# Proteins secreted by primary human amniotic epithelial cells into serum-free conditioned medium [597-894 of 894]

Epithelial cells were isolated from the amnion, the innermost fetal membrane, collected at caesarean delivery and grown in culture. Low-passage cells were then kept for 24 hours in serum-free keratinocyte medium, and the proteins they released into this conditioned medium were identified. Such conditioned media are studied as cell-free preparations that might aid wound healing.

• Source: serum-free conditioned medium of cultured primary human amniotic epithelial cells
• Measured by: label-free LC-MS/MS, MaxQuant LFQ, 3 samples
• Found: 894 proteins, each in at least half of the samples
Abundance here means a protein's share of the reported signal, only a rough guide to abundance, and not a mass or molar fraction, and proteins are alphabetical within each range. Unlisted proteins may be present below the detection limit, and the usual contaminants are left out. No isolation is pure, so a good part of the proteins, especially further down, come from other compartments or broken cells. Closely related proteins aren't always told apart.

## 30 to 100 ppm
ACAT1 (Acetyl-CoA acetyltransferase, mitochondrial) [P24752]; ACAT2 (Acetyl-CoA acetyltransferase, cytosolic) [Q9BWD1]; ACO1 (Cytoplasmic aconitate hydratase) [P21399]; ACY1 (Aminoacylase-1) [Q03154]; ADAMTS1 (A disintegrin and metalloproteinase with thrombospondin motifs 1) [Q9UHI8]; ADK (Adenosine kinase) [P55263]; ADPRS (ADP-ribosylhydrolase ARH3) [Q9NX46]; AEBP1 (Adipocyte enhancer-binding protein 1) [Q8IUX7]; AHCYL1/AHCYL2 (S-adenosylhomocysteine hydrolase-like protein 1) [O43865].
ALAD (Delta-aminolevulinic acid dehydratase) [P13716]; AP2A1 (AP-2 complex subunit alpha-1) [O95782]; APLP2 (Amyloid beta precursor like protein 2) [Q06481]; ARF4 (ADP-ribosylation factor 4) [P18085]; ARHGDIB (Rho GDP-dissociation inhibitor 2) [P52566]; ARL3 (ADP-ribosylation factor-like protein 3) [P36405]; ARPC1B (Actin-related protein 2/3 complex subunit 1B) [O15143]; ATP6V1H (V-type proton ATPase subunit H) [Q9UI12]; BANF1 (Barrier-to-autointegration factor) [O75531].
BCAT1 (Branched-chain-amino-acid aminotransferase, cytosolic) [P54687]; CAB39 (Calcium-binding protein 39) [Q9Y376]; CADM1 (Cell adhesion molecule 1) [Q9BY67]; CAPN1 (Calpain-1 catalytic subunit) [P07384]; CAPRIN1 (Caprin-1) [Q14444]; CAPS (Calcyphosin) [Q13938]; CAST (Calpastatin) [P20810]; CCN1 (CCN family member 1) [O00622]; CDC42 (Cell division control protein 42 homolog) [P60953].
CDH13 (Cadherin-13) [P55290]; CDH2 (Cadherin-2) [P19022]; CKM (Creatine kinase M-type) [P06732]; CKMT1A (Creatine kinase U-type, mitochondrial) [P12532]; CNDP2 (Cytosolic non-specific dipeptidase) [Q96KP4]; CNPY4 (Protein canopy homolog 4) [Q8N129]; COL4A1 (Collagen alpha-1(IV) chain) [P02462]; COL4A2 (Collagen alpha-2(IV) chain) [P08572]; COPB2 (Coatomer subunit beta') [P35606].
COPE (Coatomer subunit epsilon) [O14579]; COPG1 (Coatomer subunit gamma-1) [Q9Y678]; COPS2 (COP9 signalosome complex subunit 2) [P61201]; COPS3 (COP9 signalosome complex subunit 3) [Q9UNS2]; COPS5 (COP9 signalosome complex subunit 5) [Q92905]; CPXM2 (Inactive carboxypeptidase-like protein X2) [Q8N436]; CRIP1 (Cysteine-rich protein 1) [P50238]; CTBP1/CTBP2 (C-terminal-binding protein 1) [Q13363]; CTHRC1 (Collagen triple helix repeat-containing protein 1) [Q96CG8].
CTNNA1 (Catenin alpha-1) [P35221]; CTSA (Lysosomal protective protein) [P10619]; CTTN (Src substrate cortactin) [Q14247]; DBNL (Drebrin-like protein) [Q9UJU6]; DCTN1 (Dynactin subunit 1) [Q14203]; DDX1 (ATP-dependent RNA helicase DDX1) [Q92499]; DDX17 (Probable ATP-dependent RNA helicase DDX17) [Q92841]; DHDH (Trans-1,2-dihydrobenzene-1,2-diol dehydrogenase) [Q9UQ10]; DNM1L (Dynamin-1-like protein) [O00429].
DSC2 (Desmocollin-2) [Q02487]; DUSP3 (Dual specificity protein phosphatase 3) [P51452]; DYNC1I2 (Cytoplasmic dynein 1 intermediate chain 2) [Q13409]; EEA1 (Early endosome antigen 1) [Q15075]; EIF2S1 (Eukaryotic translation initiation factor 2 subunit 1) [P05198]; EIF2S3/EIF2S3B (Eukaryotic translation initiation factor 2 subunit 3) [P41091]; EIF3A (Eukaryotic translation initiation factor 3 subunit A) [Q14152]; EIF3G (Eukaryotic translation initiation factor 3 subunit G) [O75821]; EIF3H (Eukaryotic translation initiation factor 3 subunit H) [O15372].
EIF4G2 (Eukaryotic translation initiation factor 4 gamma 2) [P78344]; EIF4H (Eukaryotic translation initiation factor 4H) [Q15056]; ELAVL1 (ELAV-like protein 1) [Q15717]; EML2 (Echinoderm microtubule-associated protein-like 2) [O95834]; FAHD2A/FAHD2B (Oxaloacetate tautomerase FAHD2A, mitochondrial) [Q96GK7]; FAM114A1 (Protein NOXP20) [Q8IWE2]; FASN (Fatty acid synthase) [P49327]; FBLN2 (Fibulin-2) [P98095]; FBP1/FBP2 (Fructose-1,6-bisphosphatase 1) [P09467].
FBXO2 (F-box only protein 2) [Q9UK22]; FUCA2 (Plasma alpha-L-fucosidase) [Q9BTY2]; GALNT2 (Polypeptide N-acetylgalactosaminyltransferase 2) [Q10471]; GALNT6 (Polypeptide N-acetylgalactosaminyltransferase 6) [Q8NCL4]; GARS1 (Glycine--tRNA ligase) [P41250]; GART (Trifunctional purine biosynthetic protein adenosine-3) [P22102]; GBE1 (1,4-alpha-glucan-branching enzyme) [Q04446]; GDA (Guanine deaminase) [Q9Y2T3]; GLUL (Glutamine synthetase) [P15104].
GMFB (Glia maturation factor beta) [P60983]; GNAI2/GNAI1/GNAI3 (Guanine nucleotide-binding protein G(i) subunit alpha-2) [P04899]; GNAQ/GNA11 (Guanine nucleotide-binding protein G(q) subunit alpha) [P50148]; GPI (Glucose-6-phosphate isomerase) [P06744]; GPS1 (COP9 signalosome complex subunit 1) [Q13098]; GSTO1 (Glutathione S-transferase omega-1) [P78417]; H2AZ2/H2AZ1/H2AC14/… (Histone H2A.V) [Q71UI9]; HDGFL3 (Hepatoma-derived growth factor-related protein 3) [Q9Y3E1]; HDHD2 (Haloacid dehalogenase-like hydrolase domain-containing protein 2) [Q9H0R4].
HLA-A (HLA class I histocompatibility antigen, A alpha chain) [P04439]; HNRNPH1/HNRNPH2 (Heterogeneous nuclear ribonucleoprotein H) [P31943]; HNRNPL (Heterogeneous nuclear ribonucleoprotein L) [P14866]; HNRNPR (Heterogeneous nuclear ribonucleoprotein R) [O43390]; HSPH1 (Heat shock protein 105 kDa) [Q92598]; ILF3 (Interleukin enhancer-binding factor 3) [Q12906]; INA (Alpha-internexin) [Q16352]; IPO5 (Importin-5) [O00410]; IPO7 (Importin-7) [O95373].
ISOC1 (Isochorismatase domain-containing protein 1) [Q96CN7]; KARS1 (Lysine--tRNA ligase) [Q15046]; KHDRBS1 (KH domain-containing, RNA-binding, signal transduction-associated protein 1) [Q07666]; KHSRP (Far upstream element-binding protein 2) [Q92945]; KIF5B (Kinesin-1 heavy chain) [P33176]; LAMB2 (Laminin subunit beta-2) [P55268]; LAMTOR3 (Ragulator complex protein LAMTOR3) [Q9UHA4]; LAMTOR5 (Ragulator complex protein LAMTOR5) [O43504]; LMNB1 (Lamin-B1) [P20700].
LTA4H (Leukotriene A-4 hydrolase) [P09960]; MAGOH/MAGOHB (Protein mago nashi homolog) [P61326]; MAP4 (Microtubule-associated protein 4) [P27816]; MAPK3 (Mitogen-activated protein kinase 3) [P27361]; MAT2A (S-adenosylmethionine synthase isoform type-2) [P31153]; MATN2 (Matrilin-2) [O00339]; NANS (N-acetylneuraminate-9-phosphate synthase) [Q9NR45]; NONO (Non-POU domain-containing octamer-binding protein) [Q15233]; NPLOC4 (Nuclear protein localization protein 4 homolog) [Q8TAT6].
NSF (Vesicle-fusing ATPase) [P46459]; NUDT21 (Cleavage and polyadenylation specificity factor subunit 5) [O43809]; OLA1 (Obg-like ATPase 1) [Q9NTK5]; P3H1 (Prolyl 3-hydroxylase 1) [Q32P28]; PACSIN2 (Protein kinase C and casein kinase substrate in neurons protein 2) [Q9UNF0]; PAK2 (Serine/threonine-protein kinase PAK 2) [Q13177]; PARVA (Alpha-parvin) [Q9NVD7]; PCSK1 (Neuroendocrine convertase 1) [P29120]; PDAP1 (28 kDa heat- and acid-stable phosphoprotein) [Q13442].
PDLIM5 (PDZ and LIM domain protein 5) [Q96HC4]; PDXP (Chronophin) [Q96GD0]; PEPD (Xaa-Pro dipeptidase) [P12955]; PFKL (ATP-dependent 6-phosphofructokinase, liver type) [P17858]; PGLS (6-phosphogluconolactonase) [O95336]; PITPNA (Phosphatidylinositol transfer protein alpha isoform) [Q00169]; PITPNB (Phosphatidylinositol transfer protein beta isoform) [P48739]; PLIN3 (Perilipin-3) [O60664]; PLOD2 (Procollagen-lysine,2-oxoglutarate 5-dioxygenase 2) [O00469].
PNP (Purine nucleoside phosphorylase) [P00491]; PNPO (Pyridoxine-5'-phosphate oxidase) [Q9NVS9]; PPCS (Phosphopantothenate--cysteine ligase) [Q9HAB8]; PPM1A (Protein phosphatase 1A) [P35813]; PPP1CB (Serine/threonine-protein phosphatase PP1-beta catalytic subunit) [P62140]; PPP3CB (Serine/threonine-protein phosphatase 2B catalytic subunit beta isoform) [P16298]; PPP5C (Serine/threonine-protein phosphatase 5) [P53041]; PRKAR2B (cAMP-dependent protein kinase type II-beta regulatory subunit) [P31323]; PRPS1/PRPS1L1 (Ribose-phosphate pyrophosphokinase 1) [P60891].
PSMC4 (26S proteasome regulatory subunit 6B) [P43686]; PSMC6 (26S proteasome regulatory subunit 10B) [P62333]; PSMD1 (26S proteasome non-ATPase regulatory subunit 1) [Q99460]; PSMD12 (26S proteasome non-ATPase regulatory subunit 12) [O00232]; PSMD3 (26S proteasome non-ATPase regulatory subunit 3) [O43242]; PSMD4 (26S proteasome non-ATPase regulatory subunit 4) [P55036]; PSMD5 (26S proteasome non-ATPase regulatory subunit 5) [Q16401]; PTGR1 (Prostaglandin reductase 1) [Q14914]; PTPN11 (Tyrosine-protein phosphatase non-receptor type 11) [Q06124].
PUF60 (Poly(U)-binding-splicing factor PUF60) [Q9UHX1]; PURA (Transcriptional activator protein Pur-alpha) [Q00577]; PYGB (Glycogen phosphorylase, brain form) [P11216]; RAB1B (Ras-related protein Rab-1B) [Q9H0U4]; RAB21 (Ras-related protein Rab-21) [Q9UL25]; RARS1 (Arginine--tRNA ligase, cytoplasmic) [P54136]; RBKS (Ribokinase) [Q9H477]; RBM8A (RNA-binding protein 8A) [Q9Y5S9]; RPL5 (Large ribosomal subunit protein uL18) [P46777].
RPS15A (Small ribosomal subunit protein uS8) [P62244]; RPS16 (Small ribosomal subunit protein uS9) [P62249]; RPS2 (Small ribosomal subunit protein uS5) [P15880]; RPS21 (Small ribosomal subunit protein eS21) [P63220]; RPS25 (Small ribosomal subunit protein eS25) [P62851]; RPS26/RPS26P11 (Small ribosomal subunit protein eS26) [P62854]; RPS3A (Small ribosomal subunit protein eS1) [P61247]; RPS5 (Small ribosomal subunit protein uS7) [P46782]; RPS8 (Small ribosomal subunit protein eS8) [P62241].
RRBP1 (Ribosome-binding protein 1) [Q9P2E9]; RTCB (RNA-splicing ligase RtcB homolog) [Q9Y3I0]; S100A16 (Protein S100-A16) [Q96FQ6]; SCGN (Secretagogin) [O76038]; SDC4 (Syndecan-4) [P31431]; SEC13 (Protein SEC13 homolog) [P55735]; SEC23A (Protein transport protein Sec23A) [Q15436]; SEC31A (Protein transport protein Sec31A) [O94979]; SEPTIN2 (Septin-2) [Q15019].
SERBP1 (SERPINE1 mRNA-binding protein 1) [Q8NC51]; SERPING1 (Plasma protease C1 inhibitor) [P05155]; SF3A1 (Splicing factor 3A subunit 1) [Q15459]; SFPQ (Splicing factor, proline- and glutamine-rich) [P23246]; SH3GLB2 (Endophilin-B2) [Q9NR46]; SNX2 (Sorting nexin-2) [O60749]; SNX5 (Sorting nexin-5) [Q9Y5X3]; SORBS2 (Sorbin and SH3 domain-containing protein 2) [O94875]; SPOCK1 (Testican-1) [Q08629].
SPOCK2 (Testican-2) [Q92563]; SRI (Sorcin) [P30626]; SRPX2 (Sushi repeat-containing protein SRPX2) [O60687]; SRSF1 (Serine/arginine-rich splicing factor 1) [Q07955]; STX7 (Syntaxin-7) [O15400]; SUCLG1 (Succinate--CoA ligase [ADP/GDP-forming] subunit alpha, mitochondrial) [P53597]; SUCLG2 (Succinate--CoA ligase [GDP-forming] subunit beta, mitochondrial) [Q96I99]; SYN1 (Synapsin-1) [P17600]; TIPRL (TIP41-like protein) [O75663].
TNFRSF12A (Tumor necrosis factor receptor superfamily member 12A) [Q9NP84]; TP53I3 (Quinone oxidoreductase PIG3) [Q53FA7]; TRIM28 (Transcription intermediary factor 1-beta) [Q13263]; TUBA4A (Tubulin alpha-4A chain) [P68366]; TXNDC17 (Thioredoxin domain-containing protein 17) [Q9BRA2]; U2AF2 (Splicing factor U2AF 65 kDa subunit) [P26368]; UBA2 (SUMO-activating enzyme subunit 2) [Q9UBT2]; USO1 (General vesicular transport factor p115) [O60763]; USP5 (Ubiquitin carboxyl-terminal hydrolase 5) [P45974].
VARS1 (Valine--tRNA ligase) [P26640]; VPS26A (Vacuolar protein sorting-associated protein 26A) [O75436]; WARS1 (Tryptophan--tRNA ligase, cytoplasmic) [P23381]; WNT5A (Protein Wnt-5a) [P41221]; XPNPEP1 (Xaa-Pro aminopeptidase 1) [Q9NQW7]; XRCC5 (X-ray repair cross-complementing protein 5) [P13010]; XRCC6 (X-ray repair cross-complementing protein 6) [P12956]; YARS1 (Tyrosine--tRNA ligase, cytoplasmic) [P54577].

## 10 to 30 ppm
AARS1 (Alanine--tRNA ligase, cytoplasmic) [P49588]; ABAT (4-aminobutyrate aminotransferase, mitochondrial) [P80404]; ACTR1A (Alpha-centractin) [P61163]; AP2S1 (AP-2 complex subunit sigma) [P53680]; API5 (Apoptosis inhibitor 5) [Q9BZZ5]; ATP6V1D (V-type proton ATPase subunit D) [Q9Y5K8]; BAG3 (BAG family molecular chaperone regulator 3) [O95817]; BTD (Biotinidase) [P43251]; BUB3 (Mitotic checkpoint protein BUB3) [O43684]; BZW1 (eIF5-mimic protein 2) [Q7L1Q6].
CHID1 (Chitinase domain-containing protein 1) [Q9BWS9]; CLN5 (Bis(monoacylglycero)phosphate synthase CLN5) [O75503]; CMAS (N-acylneuraminate cytidylyltransferase) [Q8NFW8]; CPPED1 (Serine/threonine-protein phosphatase CPPED1) [Q9BRF8]; CTPS1 (CTP synthase 1) [P17812]; CYRIB (CYFIP-related Rac1 interactor B) [Q9NUQ9]; DBN1 (Drebrin) [Q16643]; DCUN1D1 (DCN1-like protein 1) [Q96GG9]; DLG1/DLG2 (Disks large homolog 1) [Q12959]; DSP (Desmoplakin) [P15924].
EHD1 (EH domain-containing protein 1) [Q9H4M9]; EIF2S2 (Eukaryotic translation initiation factor 2 subunit 2) [P20042]; EIF3D (Eukaryotic translation initiation factor 3 subunit D) [O15371]; EIF3F (Eukaryotic translation initiation factor 3 subunit F) [O00303]; EIF3L (Eukaryotic translation initiation factor 3 subunit L) [Q9Y262]; ENAH (Protein enabled homolog) [Q8N8S7]; EPB41L3 (Band 4.1-like protein 3) [Q9Y2J2]; EXT1 (Exostosin-1) [Q16394]; FAH (Fumarylacetoacetase) [P16930]; FNTA (Protein farnesyltransferase/geranylgeranyltransferase type-1 subunit alpha) [P49354].
GALNT5 (Polypeptide N-acetylgalactosaminyltransferase 5) [Q7Z7M9]; GFPT1 (Glutamine--fructose-6-phosphate aminotransferase [isomerizing] 1) [Q06210]; GGH (Gamma-glutamyl hydrolase) [Q92820]; GRB2 (Growth factor receptor-bound protein 2) [P62993]; HEBP2 (Heme-binding protein 2) [Q9Y5Z4]; HNRNPM (Heterogeneous nuclear ribonucleoprotein M) [P52272]; HNRNPUL2 (Heterogeneous nuclear ribonucleoprotein U-like protein 2) [Q1KMD3]; HUWE1 (E3 ubiquitin-protein ligase HUWE1) [Q7Z6Z7]; INHBA (Inhibin beta A chain) [P08476]; LMNB2 (Lamin-B2) [Q03252].
MVP (Major vault protein) [Q14764]; NARS1 (Asparagine--tRNA ligase, cytoplasmic) [O43776]; NFASC (Neurofascin) [O94856]; NHLRC2 (NHL repeat-containing protein 2) [Q8NBF2]; OXSR1 (Serine/threonine-protein kinase OSR1) [O95747]; P4HA2 (Prolyl 4-hydroxylase subunit alpha-2) [O15460]; PCNA (Proliferating cell nuclear antigen) [P12004]; PDCD4 (Programmed cell death protein 4) [Q53EL6]; PICALM/SNAP91 (Phosphatidylinositol-binding clathrin assembly protein) [Q13492]; PPIH (Peptidyl-prolyl cis-trans isomerase H) [O43447].
PREP (Prolyl endopeptidase) [P48147]; PSMD7 (26S proteasome non-ATPase regulatory subunit 7) [P51665]; PSME2 (Proteasome activator complex subunit 2) [Q9UL46]; RAB18 (Ras-related protein Rab-18) [Q9NP72]; RANBP3 (Ran-binding protein 3) [Q9H6Z4]; RNASET2 (Ribonuclease T2) [O00584]; RPL3 (Large ribosomal subunit protein uL3) [P39023]; RPL4 (Large ribosomal subunit protein uL4) [P36578]; RTRAF (RNA transcription, translation and transport factor protein) [Q9Y224]; RUVBL1 (RuvB-like 1) [Q9Y265].
SBDS (Ribosome maturation protein SBDS) [Q9Y3A5]; SCARB2 (Lysosome membrane protein 2) [Q14108]; SCFD1 (Sec1 family domain-containing protein 1) [Q8WVM8]; SEC24D (Protein transport protein Sec24D) [O94855]; SNX3 (Sorting nexin-3) [O60493]; STXBP1 (Syntaxin-binding protein 1) [P61764]; THBS3 (Thrombospondin-3) [P49746]; TMOD2 (Tropomodulin-2) [Q9NZR1]; TOM1L2 (TOM1-like protein 2) [Q6ZVM7]; UAP1 (UDP-N-acetylhexosamine pyrophosphorylase) [Q16222].
UBE2M (NEDD8-conjugating enzyme Ubc12) [P61081]; UGGT1 (UDP-glucose:glycoprotein glucosyltransferase 1) [Q9NYU2]; VASP (Vasodilator-stimulated phosphoprotein) [P50552].

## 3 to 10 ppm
ANXA11 (Annexin A11) [P50995]; CAD (Multifunctional protein CAD) [P27708]; CSE1L (Exportin-2) [P55060]; EIF3E (Eukaryotic translation initiation factor 3 subunit E) [P60228]; HCFC1 (Host cell factor 1) [P51610]; PDXK (Pyridoxal kinase) [O00764]; SH3GL1 (Endophilin-A2) [Q99961]; STAM (Signal transducing adapter molecule 1) [Q92783]; USP47 (Ubiquitin carboxyl-terminal hydrolase 47) [Q96K76]; XPO1 (Exportin-1) [O14980].